ARF1 ADP-ribosylation factor 1, Plasmodium falciparum

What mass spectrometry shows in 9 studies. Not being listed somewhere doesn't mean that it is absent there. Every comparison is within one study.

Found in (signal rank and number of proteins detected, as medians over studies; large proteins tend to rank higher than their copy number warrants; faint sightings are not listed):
- ookinetes	rank 45 of 1400 (1 study)
- cultured cells	rank 98 of 3800 (2 studies, 35 to 160)
- gametocytes	rank 140 of 3300 (2 studies, 110 to 170)
- asexual blood stage (Plasmodium falciparum with Homo sapiens)	rank 260 of 5900 (1 study)
- stage V gametocytes	rank 190 of 2300 (1 study)

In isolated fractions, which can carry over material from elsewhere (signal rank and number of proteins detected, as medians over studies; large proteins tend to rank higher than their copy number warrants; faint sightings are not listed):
- gametocytes, 35-45% sucrose fraction	rank 160 of 1700 (1 study)
- gametocytes, 45-60% sucrose fraction	rank 180 of 1700 (1 study)
- gametocytes, 25-35% sucrose fraction	rank 200 of 1600 (1 study)

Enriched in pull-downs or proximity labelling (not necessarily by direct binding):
- PhIL1-BirA-GFP with biotin vs wild-type 3D7 with biotin, in streptavidin pull-downs from Plasmodium falciparum PfPhIL1-BirA-GFP blood-stage parasites, biotinylated peptide eluate vs streptavidin pull-downs from Plasmodium falciparum 3D7 blood-stage parasites, biotinylated peptide eluate: 2.9x (n=2)
- clathrin heavy chain-GFP pull-down vs untagged wild-type control pull-down, in anti-GFP pull-downs from cytosol of Plasmodium falciparum 3D7-infected red blood cells: quantified only in CHC-GFP (n=2)